## SLC27A3 – Long-chain fatty acid transport protein 3 in Homo sapiens (entries 1 to 195 of 390)

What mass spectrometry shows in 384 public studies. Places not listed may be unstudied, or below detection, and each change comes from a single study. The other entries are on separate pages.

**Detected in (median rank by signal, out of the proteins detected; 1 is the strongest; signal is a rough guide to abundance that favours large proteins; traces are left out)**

monocyte-derived dendritic cells  no. 170 of 2100 (1 study)
iPSC-derived dopaminergic neurons  no. 680 of 8800 (1 study)
SK-MEL-28 cells  no. 710 of 7000 (2 studies, 610 to 800)
cultured adipocytes  no. 660 of 6000 (1 study)
451Lu cells  no. 560 of 4000 (1 study)
lentoid bodies  no. 820 of 8700 (1 study)
mature monocyte-derived dendritic cells (Homo sapiens with human herpesvirus 1)  no. 620 of 3800 (1 study)
liver sinusoidal endothelial cells  no. 830 of 6800 (1 study)
mature monocyte-derived dendritic cells (Homo sapiens with human herpesvirus 2)  no. 630 of 3800 (1 study)
monocyte-derived mature dendritic cells (Homo sapiens with Human alphaherpesvirus 1)  no. 660 of 3900 (1 study)
mature monocyte-derived dendritic cells  no. 650 of 3800 (1 study)
monocyte-derived mature dendritic cells  no. 670 of 3900 (1 study)
monocyte-derived mature dendritic cells (Homo sapiens with Human alphaherpesvirus 2)  no. 670 of 3900 (1 study)
bronchoalveolar lavage fluid  no. 800 of 4600 (1 study)
brown adipocytes  no. 780 of 3100 (1 study)
monocyte-derived macrophages  no. 1000 of 5000 (8 studies, middle half 550 to 1700)
intestine  no. 760 of 2600 (1 study)
iPSC-derived midbrain progenitor cells  no. 1400 of 6700 (1 study)
HBLAK cells  no. 850 of 2400 (1 study)
adipocytes  no. 1100 of 3700 (2 studies, 390 to 1800)
Burkitt lymphoma tumor  no. 1300 of 4900 (1 study)
induced hepatocytes  no. 1500 of 5900 (1 study)
thoracic aorta  no. 1600 of 6800 (1 study)
SK-MEL-239 cells  no. 1300 of 4700 (1 study)
prostate tumor orthograft (Homo sapiens with Mus musculus)  no. 1100 of 3000 (1 study)
22Rv1 cells  no. 1500 of 5600 (6 studies, 310 to 2400)
monocytes  no. 1100 of 2800 (3 studies, 1000 to 1100)
TT cells  no. 1900 of 8100 (1 study)
differentiated neural progenitor cells  no. 1600 of 5900 (1 study)
lung  no. 1600 of 5800 (5 studies, 1400 to 3900)
NUGC-4 cells  no. 1000 of 2300 (1 study)
microglia  no. 1900 of 7200 (1 study)
monocytes (Homo sapiens with Zika virus)  no. 1200 of 2800 (1 study)
SK-MEL-2 cells  no. 1900 of 6600 (1 study)
hepatocytes  no. 1500 of 4100 (5 studies, 1100 to 2000)
macrophages  no. 1500 of 3600 (2 studies, 380 to 2500)
epidermis  no. 1200 of 2600 (1 study)
CD8+ CAR-T cells  no. 2000 of 6400 (1 study)
blood neutrophils  no. 1600 of 4000 (6 studies, 820 to 2700)
glioma stem cells  no. 2100 of 7000 (3 studies, 1900 to 4500)
lung alveoli  no. 1000 of 1700 (1 study)
jejunal mucosa  no. 2100 of 6400 (1 study)
SCC13 cells  no. 1700 of 4400 (1 study)
MUTZ-3 cells  no. 1700 of 4200 (1 study)
kidney organoids  no. 1700 of 4200 (1 study)
jejunal enteroids  no. 2200 of 6700 (1 study)
COR-L24 cells  no. 2400 of 8500 (1 study)
temporal artery  no. 1700 of 4200 (1 study)
primary hepatocytes  no. 2000 of 5400 (2 studies, 1800 to 2100)
MCF-7 cells  no. 2200 of 6400 (21 studies, middle half 1800 to 2900)
SW1463 cells  no. 2600 of 8600 (1 study)
skin mast cells  no. 1500 of 2900 (1 study)
THP-1 macrophages  no. 2000 of 5200 (4 studies, 210 to 3000)
MCF7 and T47D cells  no. 2400 of 7400 (1 study)
glioblastoma stem cells  no. 1400 of 2500 (1 study)
colon  no. 2100 of 5600 (2 studies, 1400 to 2800)
visceral adipose tissue  no. 1400 of 2400 (2 studies, 1200 to 1600)
endothelial colony forming cells  no. 2600 of 8300 (1 study)
induced neurons  no. 2700 of 8700 (2 studies, 99 to 5300)
adipose tissue mast cells  no. 1600 of 3000 (1 study)
liver  no. 2100 of 4900 (15 studies, middle half 1800 to 2800)
vertebra bone marrow  no. 2200 of 5400 (1 study)
epithelium overlying fibroblastic foci  no. 1500 of 2500 (1 study)
bile duct  no. 2100 of 4600 (1 study)
CHP-212 cells  no. 1300 of 1900 (1 study)
NCI-H660 cells  no. 3000 of 9500 (1 study)
AML cells  no. 2400 of 6000 (1 study)
prostate cancer cells  no. 3100 of 9600 (1 study)
iPSC-derived cardiomyocytes  no. 2900 of 8600 (2 studies, 2400 to 3400)
skeletal muscle myotubes  no. 1800 of 3400 (2 studies, 1800 to 1900)
meninges  no. 1800 of 3100 (1 study)
iPSC-derived endothelial cells  no. 2600 of 6700 (1 study)
metastatic pancreatic ductal adenocarcinoma tumor  no. 2700 of 7000 (1 study)
synovial fibroblasts  no. 2500 of 6000 (1 study)
carotid atherosclerotic plaque  no. 2100 of 4400 (1 study)
hepatocyte spheroids  no. 1900 of 3400 (2 studies, 1700 to 2100)
iPSC-derived macrophages  no. 2200 of 4500 (4 studies, 840 to 4100)
neutrophils  no. 2100 of 3900 (2 studies, 1900 to 2200)
THP-1 macrophages (Homo sapiens with Vaccinia virus)  no. 2800 of 7200 (1 study)
lung tumor  no. 2500 of 5700 (4 studies, 2000 to 3000)
pancreas  no. 2600 of 6200 (3 studies, 1700 to 3800)
intermediate monocytes  no. 2200 of 4100 (1 study)
HaCaT cells  no. 3100 of 8400 (3 studies, 1900 to 4300)
skull  no. 2200 of 4200 (2 studies, 1400 to 3000)
coronary artery endothelial cells  no. 2400 of 4800 (1 study)
melanoma  no. 2900 of 7300 (3 studies, 82 to 3300)
patient-derived glioblastoma cells  no. 2200 of 4100 (1 study)
subcutaneous adipose tissue  no. 2200 of 3900 (3 studies, 1200 to 2700)
occipital artery  no. 2200 of 4200 (1 study)
colon submucosa/wall  no. 1900 of 3000 (1 study)
prostate cancer organoids  no. 2900 of 7100 (1 study)
intestinal epithelial cell monolayers  no. 2600 of 5500 (1 study)
MDA-MB-468 cells  no. 3200 of 8200 (2 studies, 2900 to 3400)
VCaP cells  no. 2800 of 6300 (2 studies, 2100 to 3500)
sonicate fluid  no. 1800 of 2700 (1 study)
skin  no. 2600 of 5300 (2 studies, 2100 to 3000)
femoral artery  no. 2100 of 3600 (1 study)
BT-474 cells  no. 3100 of 7700 (2 studies, 2400 to 3800)
liver spheroids  no. 2800 of 5900 (1 study)
skull bone marrow  no. 2400 of 4300 (1 study)
umbilical vein endothelial cells  no. 2800 of 6200 (2 studies, 2500 to 3200)
Mast97 cells  no. 3400 of 8700 (1 study)
testis  no. 2300 of 3900 (2 studies, 760 to 3800)
cardiac organoids  no. 3000 of 6600 (1 study)
UPMM2 cells  no. 2000 of 3000 (1 study)
mammary xenograft tumor (Homo sapiens with Mus musculus)  no. 3400 of 8100 (1 study)
skin tumor  no. 3000 of 6500 (1 study)
transplanted colon organoids  no. 2600 of 4700 (1 study)
KYSE-270 cells  no. 3400 of 8300 (1 study)
K029A cells  no. 3100 of 6600 (1 study)
peripheral blood mononuclear cells  no. 3100 of 6300 (3 studies, 3000 to 3700)
CD34+ hematopoietic stem/progenitor cells  no. 3200 of 7000 (1 study)
SK-BR-3 cells  no. 2900 of 5600 (1 study)
pelvis bone marrow  no. 2900 of 5500 (1 study)
platelets  no. 2300 of 3500 (3 studies, 1700 to 2400)
cerebral organoids  no. 3400 of 7500 (3 studies, 3200 to 3800)
synovial membrane  no. 3300 of 7000 (1 study)
T-REx-293 cells  no. 3700 of 8900 (1 study)
ovarian tumor  no. 3400 of 7300 (3 studies, 3200 to 4300)
AML blasts  no. 3000 of 5800 (2 studies, 2200 to 3800)
craniopharyngioma  no. 2900 of 5300 (1 study)
KCNR cells  no. 3700 of 8700 (1 study)
brain microvascular endothelial cells  no. 3200 of 6500 (2 studies, 2000 to 4400)
THP-1 cells  no. 2900 of 5400 (6 studies, 1400 to 4900)
hESC-derived organoids  no. 3400 of 7200 (1 study)
hepatic stellate cells  no. 3200 of 6400 (1 study)
aortic endothelial cells  no. 3100 of 6100 (2 studies, 2500 to 3800)
glioblastoma  no. 3200 of 6400 (3 studies, 930 to 6600)
exocrine pancreas  no. 3100 of 5800 (2 studies, 2800 to 3300)
colorectal tumor  no. 4000 of 10000 (1 study)
bone marrow mesenchymal stromal cells  no. 2800 of 4800 (2 studies, 2200 to 3400)
HCT116 cells  no. 3800 of 8700 (3 studies, 3600 to 5900)
jejunal enterocytes  no. 3200 of 6200 (1 study)
iPSC-derived cardiac cells  no. 3400 of 6800 (1 study)
pelvis  no. 3000 of 5400 (1 study)
oral squamous cell carcinoma  no. 2800 of 4600 (1 study)
cardiac endothelial cells  no. 3800 of 8400 (1 study)
skin fibroblasts  no. 2700 of 4100 (3 studies, 1600 to 5500)
MCF10A cells  no. 3600 of 7200 (5 studies, 2100 to 4500)
placenta barrier model  no. 3500 of 7000 (1 study)
MAST109 cells  no. 3900 of 8700 (1 study)
colorectal adenoma  no. 3100 of 5200 (2 studies, 2900 to 3200)
enteroids  no. 3400 of 6300 (1 study)
SW1990 cells  no. 3600 of 7000 (1 study)
pancreatic islets  no. 3600 of 6900 (1 study)
iPSC-derived cortical neurons  no. 3200 of 5500 (2 studies, 3100 to 3200)
NIH:OVCAR-3 cells  no. 3000 of 4900 (1 study)
urinary bladder  no. 2900 of 4600 (1 study)
iPS cells  no. 3600 of 7100 (2 studies, 3000 to 4300)
Merkel cell carcinoma xenograft tumor (Homo sapiens with Mus musculus)  no. 4400 of 11000 (1 study)
NT2-D1 cells  no. 3100 of 5000 (1 study)
vertebra  no. 3300 of 5700 (1 study)
PNT1A cells  no. 3200 of 5300 (1 study)
OVCAR-3 cells  no. 4100 of 8700 (2 studies, 3600 to 4500)
SH-SY5Y cells  no. 4100 of 8700 (7 studies, 3200 to 5400)
choroid plexus organoids  no. 3500 of 6300 (1 study)
PC-3 cells  no. 3800 of 7500 (4 studies, 2000 to 4500)
OE33 cells  no. 3300 of 5500 (1 study)
skin-derived mast cells  no. 2800 of 4100 (1 study)
induced pluripotent stem cells  no. 4000 of 7900 (12 studies, middle half 2900 to 4500)
ovarian carcinoma  no. 3000 of 4400 (1 study)
LS180 cells  no. 4700 of 11000 (1 study)
breast tumor  no. 3100 of 4700 (4 studies, 1500 to 3300)
proximal tubular epithelial cells  no. 3600 of 6400 (1 study)
liver metastasis  no. 3800 of 7000 (1 study)
peripheral blood leukemia cells  no. 3400 of 5600 (2 studies, 3000 to 3900)
iPSC-derived neuronal cells  no. 4000 of 7600 (1 study)
retinal pigment epithelium  no. 3900 of 7100 (1 study)
Ishikawa cells  no. 3400 of 5400 (2 studies, 2600 to 4200)
peripheral blood AML blasts  no. 3500 of 5500 (1 study)
pancreatic tumor  no. 4100 of 7600 (1 study)
KURAMOCHI cells  no. 3400 of 5100 (1 study)
HEK293 Flp-In cells  no. 4400 of 8400 (1 study)
tonsil  no. 3400 of 5000 (1 study)
HUVEC  no. 4600 of 8900 (2 studies, 4000 to 5100)
lung endothelial cells  no. 4500 of 8500 (1 study)
pleura  no. 3600 of 5500 (1 study)
iPSC-derived neural cells  no. 4400 of 8300 (1 study)
Flp-In T-REx 293 cells  no. 4500 of 8300 (1 study)
liver endothelial cells  no. 4500 of 8400 (1 study)
patient-derived tumoroids  no. 4000 of 6600 (1 study)
N/TERT-1 keratinocytes  no. 4100 of 6900 (1 study)
colon goblet cells  no. 4100 of 6800 (1 study)
colon organoids  no. 4300 of 7500 (1 study)
head and neck squamous cell carcinoma tumor  no. 4800 of 9200 (1 study)
MV4-11 cells  no. 4300 of 7400 (3 studies, 3700 to 5000)
kidney cortex  no. 3900 of 6200 (1 study)
D283 Med cells  no. 4900 of 9600 (1 study)
SW480 cells  no. 4400 of 7500 (4 studies, 1800 to 5700)
Huh7 cells (Homo sapiens with MERS coronavirus)  no. 4200 of 6900 (1 study)
Ewing sarcoma xenograft tumors (Homo sapiens with Mus musculus)  no. 3800 of 5600 (1 study)
cultured cancer cells  no. 4600 of 8300 (1 study)
MDA-MB-231-LM2 cells  no. 3900 of 5600 (1 study)
BT-549 cells  no. 4300 of 7000 (1 study)
pancreatic neuroendocrine neoplasm  no. 4300 of 7000 (1 study)